Sus scrofa HDAC10 (Histone deacetylase 10) [A0A4X1UQB1]

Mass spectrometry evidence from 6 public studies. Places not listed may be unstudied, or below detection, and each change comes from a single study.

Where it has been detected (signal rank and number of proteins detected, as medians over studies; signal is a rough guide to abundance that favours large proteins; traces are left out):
- duodenum	rank 1900 of 3500 (1 study)
- liver	rank 3200 of 5600 (1 study)
- endometrium	rank 3400 of 5100 (1 study)
- pancreas	rank 4000 of 6900 (1 study)
- lung	rank 4000 of 6100 (1 study)
- pancreatic ductal organoids	rank 5400 of 8300 (1 study)